## Saccharomyces cerevisiae YJL133C-A – Uncharacterized protein YJL133C-A

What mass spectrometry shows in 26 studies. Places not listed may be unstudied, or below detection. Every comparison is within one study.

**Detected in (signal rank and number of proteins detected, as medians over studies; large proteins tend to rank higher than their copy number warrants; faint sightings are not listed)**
- cultured cells	#1900 of 3600 (22 studies, middle half 1200 to 2100)

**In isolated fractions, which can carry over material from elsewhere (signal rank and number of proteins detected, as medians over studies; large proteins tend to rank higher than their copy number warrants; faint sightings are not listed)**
- cultured cells, mitochondria	#480 of 3500 (2 studies, 260 to 700)

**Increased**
- Saccharomyces cerevisiae cells | 30 min recovery vs YPE growth, wild type | 1.6x (n=3)
- Saccharomyces cerevisiae BY4741 cells | 2 h glycerol at 37°C vs glucose, wild type | 1.8x (n=4)

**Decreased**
- clarified lysate of Saccharomyces cerevisiae BY4742 cells from log-phase culture | desiccated and rehydrated soluble fraction vs total lysate | 3.2x (n=3)
- whole-cell lysates of W303 yeast expressing V5-Pdr3 | PSD1 overexpression import stress vs no stress | 2.1x (n=3)
- whole cells of Saccharomyces cerevisiae strain BY4741 | oleate vs glucose as carbon source | 30x (n=4)
- mitochondria isolated from Saccharomyces cerevisiae YPH499 cells | 37 °C vs 23 °C in wild type | 4.9x (n=4)